Title: RNA binding motif protein 34 (RBM34), Chlorocebus sabaeus [A0A0D9RCH5]

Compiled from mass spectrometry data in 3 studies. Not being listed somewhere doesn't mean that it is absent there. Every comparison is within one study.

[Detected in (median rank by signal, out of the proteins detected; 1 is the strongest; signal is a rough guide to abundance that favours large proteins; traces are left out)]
  Vero E6 cells	rank 1800 of 5100 (2 studies, 1500 to 2100)
  Vero E6 cells (Chlorocebus sabaeus with Severe acute respiratory syndrome coronavirus 2)	rank 1800 of 5200 (2 studies, 1600 to 2000)
  COS-7 cells	rank 3400 of 7900 (1 study)